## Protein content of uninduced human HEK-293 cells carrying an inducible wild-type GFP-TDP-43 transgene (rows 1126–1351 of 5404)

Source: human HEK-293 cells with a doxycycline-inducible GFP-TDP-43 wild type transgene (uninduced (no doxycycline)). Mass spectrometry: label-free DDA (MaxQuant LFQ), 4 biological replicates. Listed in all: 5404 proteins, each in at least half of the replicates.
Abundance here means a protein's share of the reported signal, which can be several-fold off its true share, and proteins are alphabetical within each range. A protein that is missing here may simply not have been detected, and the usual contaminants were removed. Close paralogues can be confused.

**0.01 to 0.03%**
• ACACA (Acetyl-CoA carboxylase 1)
• ACBD3 (Golgi resident protein GCP60)
• ACOT1/ACOT2 (Acyl-coenzyme A thioesterase 1)
• ACP1 (Low molecular weight phosphotyrosine protein phosphatase)
• ADISSP (Adipose-secreted signaling protein)
• AGL (Glycogen debranching enzyme)
• AIMP2 (Aminoacyl tRNA synthase complex-interacting multifunctional protein 2)
• AKR7A2 (Aflatoxin B1 aldehyde reductase member 2)
• ANKHD1 (Ankyrin repeat and KH domain-containing protein 1)
• ANXA7 (Annexin A7)
• AP1M1 (AP-1 complex subunit mu-1)
• ARL3 (ADP-ribosylation factor-like protein 3)
• ATAD1 (Outer mitochondrial transmembrane helix translocase)
• ATP5IF1 (ATPase inhibitor, mitochondrial)
• BLVRB (Flavin reductase (NADPH))
• BPNT1 (3'(2'),5'-bisphosphate nucleotidase 1)
• BRD4 (Bromodomain-containing protein 4)
• CAPN2 (Calpain-2 catalytic subunit)
• CARHSP1 (Calcium-regulated heat-stable protein 1)
• CAT (Catalase)
• CCDC47 (PAT complex subunit CCDC47)
• CDC73 (Parafibromin)
• CDKN2A (Cyclin-dependent kinase inhibitor 2A)
• CDV3 (Protein CDV3 homolog)
• CENPV (Centromere protein V)
• CHCHD3 (MICOS complex subunit MIC19)
• CLNS1A (Methylosome subunit pICln)
• CLTB (Clathrin light chain B)
• CNN3 (Calponin-3)
• COA6 (Cytochrome c oxidase assembly factor 6 homolog)
• COASY (Bifunctional coenzyme A synthase)
• COPG2 (Coatomer subunit gamma-2)
• COPS5 (COP9 signalosome complex subunit 5)
• CPD (Carboxypeptidase D)
• CPNE1 (Copine-1)
• CPOX (Oxygen-dependent coproporphyrinogen-III oxidase, mitochondrial)
• CRNKL1 (Crooked neck-like protein 1)
• CRYZ (Quinone oxidoreductase)
• CSNK2A2 (Casein kinase II subunit alpha')
• CTNND1 (Catenin delta-1)
• CTR9 (RNA polymerase-associated protein CTR9 homolog)
• CUL1 (Cullin-1)
• CYB5B (Cytochrome b5 type B)
• CYC1 (Cytochrome c1, heme protein, mitochondrial)
• CZIB (CXXC motif containing zinc binding protein)
• DAP3 (Small ribosomal subunit protein mS29)
• DDX20 (Probable ATP-dependent RNA helicase DDX20)
• DDX23 (Probable ATP-dependent RNA helicase DDX23)
• DDX24 (ATP-dependent RNA helicase DDX24)
• DFFA (DNA fragmentation factor subunit alpha)
• DNAJA3 (DnaJ homolog subfamily A member 3, mitochondrial)
• DNAJC2 (DnaJ homolog subfamily C member 2)
• DPP3 (Dipeptidyl peptidase 3)
• ECH1 (Delta(3,5)-Delta(2,4)-dienoyl-CoA isomerase, mitochondrial)
• ECI2 (Enoyl-CoA delta isomerase 2)
• EDC3 (Enhancer of mRNA-decapping protein 3)
• EIF4G3 (Eukaryotic translation initiation factor 4 gamma 3)
• ENAH (Protein enabled homolog)
• EPS15 (Epidermal growth factor receptor substrate 15)
• ERO1A (ERO1-like protein alpha)
• FAF1 (FAS-associated factor 1)
• FAM98B (Protein FAM98B)
• FANCI (Fanconi anemia group I protein)
• FDFT1 (Squalene synthase)
• FKBP5 (Peptidyl-prolyl cis-trans isomerase FKBP5)
• FXR1 (RNA-binding protein FXR1)
• G3BP2 (Ras GTPase-activating protein-binding protein 2)
• GAR1 (H/ACA ribonucleoprotein complex subunit 1)
• GCFC2 (Intron Large complex component GCFC2)
• GET3 (ATPase GET3)
• GFPT1 (Glutamine--fructose-6-phosphate aminotransferase [isomerizing] 1)
• GK/GK3 (Glycerol kinase)
• GNL2 (Nucleolar GTP-binding protein 2)
• GPS1 (COP9 signalosome complex subunit 1)
• GRWD1 (Glutamate-rich WD repeat-containing protein 1)
• GSPT1 (Eukaryotic peptide chain release factor GTP-binding subunit ERF3A)
• GTF2F2 (General transcription factor IIF subunit 2)
• HACD3 (Very-long-chain (3R)-3-hydroxyacyl-CoA dehydratase 3)
• HAT1 (Histone acetyltransferase type B catalytic subunit)
• HDAC1 (Histone deacetylase 1)
• HINT2 (Adenosine 5'-monophosphoramidase HINT2)
• HLA-A (HLA class I histocompatibility antigen, A alpha chain)
• HM13 (Signal peptide peptidase)
• HMOX2 (Heme oxygenase 2)
• IDH2 (Isocitrate dehydrogenase [NADP], mitochondrial)
• IGF2BP2 (Insulin-like growth factor 2 mRNA-binding protein 2)
• IK (Protein Red)
• INA (Alpha-internexin)
• ITPA (Inosine triphosphate pyrophosphatase)
• IVD (Isovaleryl-CoA dehydrogenase, mitochondrial)
• KIF2A (Kinesin-like protein KIF2A)
• KIF4A (Chromosome-associated kinesin KIF4A)
• KIFBP (KIF-binding protein)
• LAMC1 (Laminin subunit gamma-1)
• LAS1L (Ribosomal biogenesis protein LAS1L)
• LGALS3BP (Galectin-3-binding protein)
• LIN7C (Protein lin-7 homolog C)
• LSM14A (Protein LSM14 homolog A)
• LSM8 (U6 snRNA-associated Sm-like protein LSm8)
• LTV1 (Protein LTV1 homolog)
• MACROH2A2 (Core histone macro-H2A.2)
• MANF (Mesencephalic astrocyte-derived neurotrophic factor)
• ME1 (NADP-dependent malic enzyme)
• MIA3 (Transport and Golgi organization protein 1 homolog)
• MOV10 (Helicase MOV-10)
• MRPL13 (Large ribosomal subunit protein uL13m)
• MRPS22 (Small ribosomal subunit protein mS22)
• MRPS31 (Small ribosomal subunit protein mS31)
• MTHFD2 (Bifunctional methylenetetrahydrofolate dehydrogenase/cyclohydrolase, mitochondrial)
• MYO1B (Unconventional myosin-Ib)
• NAA10 (N-alpha-acetyltransferase 10)
• NCAPG (Condensin complex subunit 3)
• NDUFA5 (NADH dehydrogenase [ubiquinone] 1 alpha subcomplex subunit 5)
• NDUFAB1 (Acyl carrier protein, mitochondrial)
• NDUFAF2 (NADH dehydrogenase [ubiquinone] 1 alpha subcomplex assembly factor 2)
• NIFK (MKI67 FHA domain-interacting nucleolar phosphoprotein)
• NOB1 (RNA-binding protein NOB1)
• NOP14 (Nucleolar protein 14)
• NRDC (Nardilysin)
• NUCB1 (Nucleobindin-1)
• NUDT21 (Cleavage and polyadenylation specificity factor subunit 5)
• NUP107 (Nuclear pore complex protein Nup107)
• NUP205 (Nuclear pore complex protein Nup205)
• NUP210 (Nuclear pore membrane glycoprotein 210)
• NUP54 (Nucleoporin p54)
• NUP62 (Nuclear pore glycoprotein p62)
• NUP98 (Nuclear pore complex protein Nup98-Nup96)
• NVL (Nuclear valosin-containing protein-like)
• OGDH (2-oxoglutarate dehydrogenase complex component E1)
• OSBPL8 (Oxysterol-binding protein-related protein 8)
• PAFAH1B3 (Platelet-activating factor acetylhydrolase IB subunit alpha1)
• PBDC1 (Protein PBDC1)
• PBK (Lymphokine-activated killer T-cell-originated protein kinase)
• PFKL (ATP-dependent 6-phosphofructokinase, liver type)
• PFKM (ATP-dependent 6-phosphofructokinase, muscle type)
• PGLS (6-phosphogluconolactonase)
• PHIP (PH-interacting protein)
• PLCG1 (1-phosphatidylinositol 4,5-bisphosphate phosphodiesterase gamma-1)
• PNPT1 (Polyribonucleotide nucleotidyltransferase 1, mitochondrial)
• POLA1 (DNA polymerase alpha catalytic subunit)
• POLDIP3 (Polymerase delta-interacting protein 3)
• PPIL4 (Peptidyl-prolyl cis-trans isomerase-like 4)
• PPP1R12A (Protein phosphatase 1 regulatory subunit 12A)
• PPP2R1B (Serine/threonine-protein phosphatase 2A 65 kDa regulatory subunit A beta isoform)
• PPT1 (Palmitoyl-protein thioesterase 1)
• PREP (Prolyl endopeptidase)
• PRIM1 (DNA primase small subunit)
• PSMD8 (26S proteasome non-ATPase regulatory subunit 8)
• PTCD3 (Small ribosomal subunit protein mS39)
• PWP1 (Periodic tryptophan protein 1 homolog)
• PYCR2 (Pyrroline-5-carboxylate reductase 2)
• PYGB (Glycogen phosphorylase, brain form)
• RAB14 (Ras-related protein Rab-14)
• RAB2A (Ras-related protein Rab-2A)
• RAB5C (Ras-related protein Rab-5C)
• RACGAP1 (Rac GTPase-activating protein 1)
• RBBP5 (Retinoblastoma-binding protein 5)
• RBM17 (Splicing factor 45)
• RBM25 (RNA-binding protein 25)
• REEP5 (Receptor expression-enhancing protein 5)
• RNF40 (E3 ubiquitin-protein ligase BRE1B)
• RPL36AL (Ribosomal protein eL42-like)
• RPL7L1 (Ribosomal protein uL30-like)
• RPRD1B (Regulation of nuclear pre-mRNA domain-containing protein 1B)
• RPS10/RPS10P5 (Small ribosomal subunit protein eS10)
• RRS1 (Ribosome biogenesis regulatory protein homolog)
• S100A13 (Protein S100-A13)
• SAMHD1 (Deoxynucleoside triphosphate triphosphohydrolase SAMHD1)
• SAR1A (Small COPII coat GTPase SAR1A)
• SART1 (U4/U6.U5 tri-snRNP-associated protein 1)
• SART3 (Spliceosome associated factor 3, U4/U6 recycling protein)
• SBDS (Ribosome maturation protein SBDS)
• SCAMP3 (Secretory carrier-associated membrane protein 3)
• SCFD1 (Sec1 family domain-containing protein 1)
• SCRIB (Protein scribble homolog)
• SEC16A (Protein transport protein Sec16A)
• SEC22B (Vesicle-trafficking protein SEC22b)
• SEC63 (Translocation protein SEC63 homolog)
• SEPTIN9 (Septin-9)
• SH3GL1 (Endophilin-A2)
• SHMT1 (Serine hydroxymethyltransferase, cytosolic)
• SHTN1 (Shootin-1)
• SKIC3 (Superkiller complex protein 3)
• SLC16A1 (Monocarboxylate transporter 1)
• SLIRP (SRA stem-loop-interacting RNA-binding protein, mitochondrial)
• SNRPB2 (U2 small nuclear ribonucleoprotein B'')
• SNRPD3 (Small nuclear ribonucleoprotein Sm D3)
• SNX3 (Sorting nexin-3)
• SORD (Sorbitol dehydrogenase)
• SPTBN2 (Spectrin beta chain, non-erythrocytic 2)
• SRP68 (Signal recognition particle subunit SRP68)
• SRP72 (Signal recognition particle subunit SRP72)
• STX7 (Syntaxin-7)
• SUCLG2 (Succinate--CoA ligase [GDP-forming] subunit beta, mitochondrial)
• SYAP1 (Synapse-associated protein 1)
• TBL3 (Transducin beta-like protein 3)
• TFG (Protein TFG)
• TFIP11 (Tuftelin-interacting protein 11)
• THOC2 (THO complex subunit 2)
• TIMM13 (Mitochondrial import inner membrane translocase subunit Tim13)
• TIPRL (TIP41-like protein)
• TMOD3 (Tropomodulin-3)
• TOMM5 (Mitochondrial import receptor subunit TOM5 homolog)
• TPX2 (Targeting protein for Xklp2)
• TRMT112 (Multifunctional methyltransferase subunit TRM112-like protein)
• TSR1 (Pre-rRNA-processing protein TSR1 homolog)
• TTC1 (Tetratricopeptide repeat protein 1)
• TUBB6 (Tubulin beta-6 chain)
• TWF1 (Twinfilin-1)
• UBE2T (Ubiquitin-conjugating enzyme E2 T)
• UBR4 (E3 ubiquitin-protein ligase UBR4)
• UCHL3 (Ubiquitin carboxyl-terminal hydrolase isozyme L3)
• UGGT1 (UDP-glucose:glycoprotein glucosyltransferase 1)
• USP10 (Ubiquitin carboxyl-terminal hydrolase 10)
• UTP20 (Small subunit processome component 20 homolog)
• VDAC3 (Non-selective voltage-gated ion channel VDAC3)
• VPS26A (Vacuolar protein sorting-associated protein 26A)
• VPS29 (Vacuolar protein sorting-associated protein 29)
• WDR36 (WD repeat-containing protein 36)
• XPO7 (Exportin-7)
• XRCC1 (DNA repair protein XRCC1)
• YLPM1 (YLP motif-containing protein 1)
• ZC3H11A (Zinc finger CCCH domain-containing protein 11A)
• ZC3HAV1 (Zinc finger CCCH-type antiviral protein 1)
• ZMPSTE24 (CAAX prenyl protease 1 homolog)
• ZNF638 (Zinc finger protein 638)